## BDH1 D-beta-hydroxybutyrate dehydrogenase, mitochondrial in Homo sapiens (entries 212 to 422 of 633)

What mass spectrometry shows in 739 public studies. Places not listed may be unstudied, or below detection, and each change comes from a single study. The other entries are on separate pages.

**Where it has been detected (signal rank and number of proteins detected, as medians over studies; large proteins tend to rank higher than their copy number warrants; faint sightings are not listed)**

  peripheral blood leukocytes  rank 1800 of 4100 (1 study)
  tumor pericytes  rank 2100 of 5600 (1 study)
  MDA-MB-415 cells  rank 1800 of 4000 (1 study)
  MFM223 and MDA-MB-231 cells  rank 2300 of 6900 (1 study)
  AsPC-1 cells  rank 1800 of 4000 (3 studies, 940 to 2200)
  KMS-34 cells  rank 1900 of 4700 (1 study)
  SK-N-BE(2)-C cells  rank 1900 of 4700 (1 study)
  breast tumor  rank 1900 of 4400 (6 studies, 490 to 2400)
  iris  rank 1500 of 2800 (1 study)
  SIG-M5 cells  rank 2200 of 5800 (1 study)
  anterior lens capsule  rank 2100 of 5500 (1 study)
  astrocytes (Homo sapiens with Human immunodeficiency virus 1 with Severe acute respiratory syndrome coronavirus 2)  rank 2200 of 5600 (1 study)
  OCI-AML5 cells  rank 2200 of 5900 (1 study)
  colorectal cancer organoids  rank 2300 of 6200 (3 studies, 610 to 2900)
  medulloblastoma  rank 2600 of 7700 (2 studies, 2100 to 3000)
  urinary bladder  rank 2000 of 4600 (1 study)
  CuFi-5 cells  rank 1800 of 3700 (1 study)
  DAOY cells  rank 2500 of 7000 (1 study)
  U937 cells  rank 2300 of 5800 (5 studies, 1100 to 2900)
  OPM-2 cells  rank 2700 of 8100 (1 study)
  CD34+ hematopoietic stem/progenitor cells  rank 2500 of 7000 (1 study)
  bronchial epithelial cells  rank 1800 of 3700 (1 study)
  chronic lymphocytic leukemia cells  rank 1900 of 3800 (3 studies, 1400 to 1900)
  cardiac organoids  rank 2200 of 5200 (2 studies, 1500 to 2900)
  OE33 cells  rank 2000 of 4600 (2 studies, 1900 to 2200)
  pancreatic ductal adenocarcinoma xenograft (Homo sapiens with Mus musculus)  rank 1600 of 2800 (1 study)
  cardiac microtissue  rank 1800 of 3300 (1 study)
  dorsolateral prefrontal cortex  rank 1600 of 2800 (1 study)
  low-density neutrophils  rank 1800 of 3200 (1 study)
  pelvis  rank 2300 of 5400 (1 study)
  MOLM-13 cells  rank 2700 of 7600 (2 studies)
  PLB-985 cells  rank 2400 of 5900 (1 study)
  HT-1080 cells  rank 2800 of 8200 (1 study)
  BLM cells  rank 2800 of 7700 (1 study)
  cultured cancer cells  rank 2900 of 8300 (1 study)
  BT-549 cells  rank 2700 of 7200 (2 studies, 2600 to 2700)
  CD3+ T cells  rank 1800 of 3100 (1 study)
  pancreatic islets  rank 2400 of 5800 (2 studies, 1800 to 2900)
  HCT-15 cells  rank 2400 of 5900 (2 studies, 750 to 4100)
  RD cells (Homo sapiens with Enterovirus A71)  rank 1600 of 2600 (1 study)
  lung adenocarcinoma cells  rank 2700 of 7100 (2 studies, 2100 to 3200)
  MelJuSo cells  rank 2600 of 6700 (1 study)
  ascending colon  rank 1500 of 2300 (1 study)
  THP-1 cells  rank 2400 of 5500 (14 studies, middle half 1600 to 2800)
  CD8+ T cell clones  rank 1700 of 2800 (1 study)
  MDA-MB-231 cells  rank 2300 of 5300 (22 studies, middle half 1800 to 3000)
  JJN-3 cells  rank 2900 of 8400 (1 study)
  conventional CD4+ T cells  rank 1700 of 3000 (1 study)
  monocytes (Homo sapiens with Zika virus)  rank 1700 of 2800 (1 study)
  hepatic progenitor cells  rank 1900 of 3400 (1 study)
  breast  rank 2600 of 6600 (2 studies, 2300 to 2900)
  451Lu cells  rank 2000 of 4000 (1 study)
  epidermis of skin equivalent  rank 2000 of 3700 (1 study)
  bone marrow leukemic blasts  rank 1500 of 2200 (1 study)
  low-grade serous ovarian carcinoma cell lines  rank 2400 of 5500 (1 study)
  ovarian tumor  rank 2800 of 7300 (3 studies, 1800 to 3400)
  CD4+CCR6+ T cells  rank 2300 of 5000 (1 study)
  OCI-AML3 cells  rank 2200 of 4300 (3 studies, 1400 to 2600)
  HepG2 cells  rank 2700 of 6700 (17 studies, middle half 1900 to 3000)
  MDA-MB-468 cells  rank 3000 of 8200 (2 studies, 2500 to 3500)
  NB1 cells  rank 3000 of 8300 (2 studies, 2900 to 3100)
  astrocytes (Homo sapiens with Severe acute respiratory syndrome coronavirus 2)  rank 2500 of 5600 (1 study)
  regulatory T cells  rank 1900 of 3100 (1 study)
  paraganglioma  rank 2000 of 3500 (1 study)
  Caco-2 cells (Homo sapiens with Severe acute respiratory syndrome coronavirus 2)  rank 2400 of 5200 (3 studies, 2300 to 3300)
  EBC-1 cells  rank 2800 of 7100 (1 study)
  DLD-1 cells  rank 2500 of 5600 (6 studies, 1400 to 3000)
  medulloblastoma tumor  rank 3100 of 8300 (1 study)
  MIA PaCa-2 cells  rank 2800 of 6400 (6 studies, 1600 to 3200)
  melanoma  rank 2700 of 6100 (2 studies, 2600 to 2800)
  U1 cells (Homo sapiens with Human immunodeficiency virus 1)  rank 2800 of 6400 (1 study)
  SUM159PT cells  rank 2700 of 6000 (4 studies, 2100 to 3000)
  Ewing sarcoma cells  rank 3000 of 7300 (1 study)
  renal proximal tubular epithelial cells  rank 3000 of 7500 (1 study)
  luminal progenitor cells  rank 2700 of 5800 (1 study)
  patient-derived glioblastoma cells  rank 2200 of 4100 (1 study)
  Ramos cells  rank 2600 of 5500 (4 studies, 2100 to 3600)
  OECM-1 cells  rank 2900 of 6700 (1 study)
  diffuse intrinsic pontine glioma cells  rank 2200 of 3800 (1 study)
  A431 cells  rank 2800 of 6200 (2 studies, 2200 to 3400)
  nasal mucosa  rank 2200 of 4000 (1 study)
  N/TERT keratinocytes  rank 2400 of 4700 (1 study)
  MDA-MB-231-LM2 cells  rank 2700 of 5600 (1 study)
  renal proximal tubular epithelial cells (Homo sapiens with BK polyomavirus)  rank 3100 of 7500 (1 study)
  NCI-H929 cells  rank 3300 of 8500 (1 study)
  pheochromocytoma cells  rank 2200 of 3600 (1 study)
  hematopoietic stem cells  rank 2100 of 3500 (1 study)
  SKM-1 cells  rank 2800 of 6000 (1 study)
  ML-2 cells  rank 2800 of 5800 (1 study)
  neutrophils  rank 2300 of 4000 (2 studies, 1800 to 2800)
  T24 cells  rank 3200 of 7700 (2 studies, 2600 to 3800)
  HepAD38 cells  rank 2400 of 4400 (1 study)
  skin-derived mast cells  rank 2400 of 4100 (1 study)
  T cells  rank 2300 of 4000 (5 studies, 1100 to 2600)
  skull bone marrow  rank 2400 of 4300 (1 study)
  monocytes  rank 2100 of 3400 (2 studies, 1600 to 2700)
  ALL-SIL cells  rank 2100 of 3300 (1 study)
  JeKo-1 cells  rank 2800 of 5500 (1 study)
  thymus  rank 2100 of 3100 (1 study)
  induced regulatory T cells  rank 2200 of 3500 (1 study)
  DU145 cells  rank 2900 of 6000 (1 study)
  iPSC-derived midbrain dopaminergic neurons  rank 3100 of 6800 (2 studies, 2400 to 3800)
  astrocytes  rank 2800 of 5600 (1 study)
  LX-2 cells  rank 3200 of 7300 (2 studies, 3200 to 3300)
  TT cells  rank 3400 of 8100 (1 study)
  activated CD4+ T cells  rank 2200 of 3400 (1 study)
  stratum corneum  rank 2300 of 3500 (1 study)
  limbal epithelial stem cells  rank 2400 of 4100 (1 study)
  KG-1 cells  rank 3000 of 6000 (1 study)
  lung  rank 3300 of 7300 (4 studies, 3100 to 4700)
  VL-17A cells  rank 3000 of 6100 (1 study)
  HAP1 cells  rank 3200 of 7100 (7 studies, 2200 to 4400)
  KBM-7 cells  rank 3300 of 7500 (1 study)
  Mono-Mac-6 cells  rank 3000 of 6000 (1 study)
  NB4 cells  rank 3000 of 6000 (1 study)
  lung tumor  rank 3100 of 6600 (3 studies, 2800 to 3700)
  RS4;11 cells  rank 3000 of 5800 (1 study)
  HCT116 cells  rank 3200 of 6700 (19 studies, middle half 2600 to 4100)
  PEER cells  rank 2300 of 3400 (1 study)
  THP-1 macrophages (Homo sapiens with Vaccinia virus)  rank 3300 of 7200 (1 study)
  OVCAR-8 cells  rank 3200 of 6600 (1 study)
  skull  rank 2600 of 4200 (2 studies, 2100 to 3000)
  RH36 cells  rank 2600 of 4300 (1 study)
  Huh7 cells  rank 3400 of 7200 (3 studies, 2900 to 6100)
  glioblastoma cells  rank 3400 of 7200 (3 studies, 1600 to 6200)
  MEG-01 cells  rank 3400 of 7300 (2 studies, 2400 to 4400)
  SD-1 cells  rank 3000 of 5700 (1 study)
  HK-2 cells (Homo sapiens with Severe acute respiratory syndrome coronavirus 2)  rank 2600 of 4300 (1 study)
  monocyte-derived macrophages  rank 3000 of 5700 (7 studies, 1200 to 3500)
  bone marrow plasma cells  rank 2800 of 4900 (2 studies, 2500 to 3100)
  stem cell-derived cardiomyocyte aggregates  rank 2500 of 4000 (1 study)
  A673 cells  rank 3100 of 5900 (2 studies, 2700 to 3500)
  OCI-Ly1 cells  rank 3600 of 7900 (1 study)
  germinal vesicle oocytes  rank 3100 of 6000 (1 study)
  Ewing sarcoma xenograft tumors (Homo sapiens with Mus musculus)  rank 3000 of 5600 (1 study)
  MOLT-4 cells  rank 3000 of 5600 (2 studies, 2300 to 3700)
  lymphoma cell lines  rank 3900 of 9100 (1 study)
  2-cell embryo  rank 3200 of 6100 (1 study)
  KG-1a cells  rank 3200 of 6000 (1 study)
  A431/CCKBR cells  rank 2400 of 3500 (1 study)
  pancreatic tumor  rank 3700 of 8200 (2 studies, 3700 to 3800)
  T-ALL cells  rank 3600 of 7500 (1 study)
  induced neurons  rank 3900 of 8700 (2 studies, 1800 to 5900)
  MM6 cells  rank 3200 of 5900 (1 study)
  cervical squamous cell carcinoma cells  rank 3300 of 6300 (1 study)
  nasal epithelium ALI culture  rank 2700 of 4300 (1 study)
  intracellular in epithelial cells (Pseudomonas aeruginosa with Homo sapiens)  rank 2700 of 4200 (1 study)
  head and neck squamous cell carcinoma tumor  rank 4000 of 9200 (1 study)
  SK-N-BE(2) cells  rank 3600 of 7600 (1 study)
  monocyte-derived mature dendritic cells (Homo sapiens with Human alphaherpesvirus 2)  rank 2600 of 3800 (1 study)
  kidney tubular epithelial cells  rank 4000 of 9200 (1 study)
  vertebra  rank 3200 of 5700 (1 study)
  mature monocyte-derived dendritic cells (Homo sapiens with human herpesvirus 2)  rank 2600 of 3800 (1 study)
  nasal epithelium ALI culture (Homo sapiens with Severe acute respiratory syndrome coronavirus 2)  rank 2800 of 4300 (1 study)
  keratinocytes  rank 3000 of 4900 (1 study)
  Burkitt lymphoma tumor  rank 2900 of 4900 (1 study)
  urothelial cells (Homo sapiens with BK polyomavirus)  rank 3700 of 7500 (1 study)
  urothelial cells  rank 3700 of 7500 (1 study)
  HEK293 cells  rank 3800 of 7900 (4 studies, 1900 to 7500)
  stem cell-derived islets  rank 2900 of 4700 (1 study)
  PC-3 cells  rank 3700 of 7600 (3 studies, 3300 to 5000)
  bronchoalveolar lavage fluid  rank 2900 of 4600 (1 study)
  IMR-90 cells  rank 3700 of 7500 (1 study)
  THP-1 macrophages  rank 3200 of 5600 (4 studies, 1900 to 3700)
  D283 Med cells  rank 4200 of 9600 (1 study)
  neural progenitor cells  rank 3300 of 5700 (1 study)
  RD cells  rank 3800 of 7700 (2 studies, 2700 to 4900)
  SH-SY5Y cells  rank 3800 of 7500 (9 studies, middle half 3700 to 4400)
  pancreatic neuroendocrine neoplasm  rank 3700 of 7000 (1 study)
  differentiated neural progenitor cells  rank 3400 of 5900 (1 study)
  midbrain organoids  rank 3600 of 6300 (1 study)
  Capan-2 cells  rank 3200 of 4900 (1 study)
  K029A cells  rank 3700 of 6600 (1 study)
  RC-K8 cells  rank 4000 of 7800 (1 study)
  telencephalic organoids  rank 3500 of 5900 (1 study)
  foreskin fibroblasts  rank 4300 of 9000 (1 study)
  mesenchymal stem cells  rank 3600 of 6300 (1 study)
  ovarian clear cell carcinoma cells  rank 3600 of 6100 (1 study)
  adrenal gland  rank 3400 of 5600 (2 studies, 2000 to 4900)
  peripheral blood mononuclear cells  rank 3600 of 6100 (4 studies, 1900 to 3900)
  granulosa cells  rank 3500 of 5700 (1 study)
  CaOV3 cells  rank 3300 of 5000 (1 study)
  MCF7 and T47D cells  rank 4000 of 7400 (1 study)
  pluripotent stem cells  rank 3500 of 5600 (1 study)
  iPSC-derived neural cells  rank 4300 of 8300 (1 study)
  SEM cells  rank 4300 of 8100 (1 study)
  cerebral organoids  rank 4100 of 7500 (3 studies, 3000 to 4900)
  U2OS cells  rank 4200 of 8000 (5 studies, 1900 to 5000)
  LNCaP AI cells  rank 3900 of 6700 (1 study)
  colon cancer cells  rank 3700 of 6100 (1 study)
  iPSC-derived retinal pigment epithelium  rank 4200 of 7600 (1 study)
  HEL92.1.7 cells  rank 3700 of 5800 (1 study)
  embryonic stem cells  rank 4400 of 8100 (4 studies, 3900 to 4600)
  placenta barrier model  rank 4100 of 7200 (1 study)
  stem cell-derived cerebral organoids  rank 3600 of 5600 (1 study)
  Jurkat cells  rank 4100 of 6800 (9 studies, middle half 3900 to 4200)
  HEL cells  rank 3600 of 5500 (1 study)
  tumor  rank 3900 of 6200 (1 study)
  Panc-1 cells  rank 4100 of 6900 (2 studies, 3000 to 5200)
  iPSC-derived dopaminergic neurons  rank 4600 of 8800 (1 study)
  1321N1 cells  rank 5200 of 11000 (1 study)
  HaCaT cells  rank 4500 of 8100 (2 studies, 4300 to 4600)
  cancer cell lines  rank 4100 of 6600 (1 study)
  induced pluripotent stem cells  rank 4500 of 7800 (9 studies, middle half 3100 to 4600)
  ARPE-19 cells  rank 4600 of 8300 (1 study)
  A375 cells  rank 4600 of 8000 (4 studies, 2500 to 5200)
  LM2 cells  rank 4400 of 7400 (1 study)
  DKFZ-BT66 cells  rank 3900 of 5700 (1 study)
  articular chondrocytes  rank 4400 of 7200 (1 study)
  NCI-H1975 cells  rank 4700 of 7900 (1 study)
  LS1034 cells  rank 4600 of 7900 (1 study)